S-adenosyl-L-methionine-dependent tRNA 4-demethylwyosine synthase (TYW1), Saccharomyces cerevisiae

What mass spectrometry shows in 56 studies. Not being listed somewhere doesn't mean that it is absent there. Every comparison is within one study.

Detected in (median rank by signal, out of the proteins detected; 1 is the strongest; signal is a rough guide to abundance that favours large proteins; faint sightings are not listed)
- cultured cells	no. 1400 of 3700 (46 studies, middle half 1300 to 1900)

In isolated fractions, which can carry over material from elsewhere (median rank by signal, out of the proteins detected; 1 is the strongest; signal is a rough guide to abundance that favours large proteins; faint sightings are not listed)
- cultured cells, ER membranes, Rtn1 immunoisolation	no. 24 of 1600 (1 study)
- cultured cells, ER membranes, Elo3 immunoisolation	no. 28 of 2100 (1 study)
- cultured cells, carbonate-washed membranes	no. 200 of 2900 (1 study)
- cultured cells, chromatin	no. 540 of 4300 (2 studies, 380 to 710)
- cultured cells, ribosomes	no. 420 of 1900 (1 study)
- cultured cells, insoluble fraction	no. 580 of 3200 (2 studies, 580 to 590)
- cultured cells, crude membranes	no. 620 of 3500 (1 study)
- cultured cells, vacuolar membrane	no. 540 of 2600 (1 study)
- cultured cells, vacuoles	no. 580 of 2100 (1 study)
- cultured cells, 1,000 g pellet	no. 830 of 3900 (1 study)
- cultured cells, mitochondria	no. 770 of 2800 (1 study)
- cultured cells, 3,000 g pellet	no. 910 of 3900 (1 study)
- cultured cells, 6,000 g pellet	no. 930 of 4000 (1 study)

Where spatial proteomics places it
- endoplasmic reticulum	yeast cells

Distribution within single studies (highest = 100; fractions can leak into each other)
- fractions of cultured cells: ER membranes, Rtn1 immunoisolation 100, carbonate-washed membranes 14, crude membranes 6, whole 2
- fractions of cultured cells: 1,000 g pellet 100, 3,000 g pellet 96, 6,000 g pellet 76, 12,000 g pellet 44, down to 78,000 g pellet 1

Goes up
- Saccharomyces cerevisiae cells | 2 h recovery vs YPE growth, wild type | 2.8x (n=3)
- whole cells of Saccharomyces cerevisiae strain BY4741 | oleate vs glucose as carbon source | 1.8x (n=4)
- haploid Saccharomyces cerevisiae cells grown in SCD medium | antimycin A vs no antimycin A, 20 h glucose starvation | 2.2x (n=4)

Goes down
- wild-type Saccharomyces cerevisiae cells grown in SCD medium | tunicamycin (4 h) vs untreated | 2.1x (n=4)
- wild-type Saccharomyces cerevisiae cells grown in SCD medium | tunicamycin (4 h) vs untreated, in rpn4 deletion cells | 1.6x (n=4)
- Saccharomyces cerevisiae cells | 42 °C for 60 min vs 25 °C, Hsf1-depleted Msn2/4-deleted cells | 2.3x (n=3)
- Saccharomyces cerevisiae BY4741 cells | 2 h glycerol at 37°C vs glucose, wild type | 2.5x (n=4)
- clarified lysate of Saccharomyces cerevisiae BY4742 cells from log-phase culture | desiccated and rehydrated soluble fraction vs total lysate | 2.7x (n=3)
- whole-cell homogenate of Saccharomyces cerevisiae (strain SSY122) cells grown in SCD medium | 8 mM DTT (2 h) vs untreated | 1.5x (n=3)
- whole-cell homogenate of Saccharomyces cerevisiae (strain SSY122) cells grown in SCD medium | 2 ug/ml tunicamycin (3 h) vs untreated | 1.7x (n=3)
- Saccharomyces cerevisiae cells | ethanol vs glucose as carbon source, wild type | 2.1x (n=4)
- haploid Saccharomyces cerevisiae cells grown in SCD medium | glucose starvation in SC medium for 20 h vs exponential growth in glucose medium | 2.5x (n=4)
- haploid Saccharomyces cerevisiae cells grown in SCD medium | prior heat shock vs no heat shock, 1 h glucose starvation | 1.5x (n=4)
- haploid Saccharomyces cerevisiae cells grown in SCD medium | prior heat shock vs no heat shock, 20 h glucose starvation | 2.2x (n=4)
- mitochondria isolated from Saccharomyces cerevisiae YPH499 cells | 37 °C vs 23 °C in wild type | 2.1x (n=4)

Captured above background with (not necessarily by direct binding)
- anti-ALFA pull-downs from Saccharomyces cerevisiae cells | ALFA-tagged Lcb1 pull-down vs untagged control pull-down | 4.4x (n=3)
- anti-ALFA pull-downs from Saccharomyces cerevisiae cells | ALFA-tagged Lcb1 lacking transmembrane helix 1 pull-down vs untagged control pull-down | 2x (n=3)

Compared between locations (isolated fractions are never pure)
- high-speed sedimentation fractions of cross-linked lysate of Saccharomyces cerevisiae cells expressing Myc-tagged Tpk3 | pellet vs supernatant fraction, unstressed | 2.8x higher (n=3)
- Saccharomyces cerevisiae cells expressing Elo3 bait grown in SCD complete medium | Elo3-isolated ER membranes vs whole cell lysate | 25x higher (n=3)
- Saccharomyces cerevisiae cells expressing Rtn1 bait grown in SCD complete medium | Rtn1-isolated ER membranes vs whole cell lysate | 26x higher (n=3)

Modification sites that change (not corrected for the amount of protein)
- S439 phosphorylation (Q08960): Saccharomyces cerevisiae wild-type cells grown in synthetic dextrose complete medium | nitrogen starvation vs exponential growth, wild type | 3.7x lower (n=6)
- T803 phosphorylation (Q08960): Saccharomyces cerevisiae cells grown in synthetic dextrose complete medium | rapamycin for 1 h vs untreated, in npr1 deletion cells | 2.4x higher (n=3)